Chromodomain-helicase-DNA-binding protein 2 (chd2) in Danio rerio

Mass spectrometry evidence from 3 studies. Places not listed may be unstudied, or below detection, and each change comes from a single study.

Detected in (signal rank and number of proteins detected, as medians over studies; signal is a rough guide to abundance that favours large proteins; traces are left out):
  embryo; no. 3600 of 7700 (1 study)
  larval trunk; no. 4000 of 5700 (1 study)
  PAC2 cells; no. 4200 of 6400 (1 study)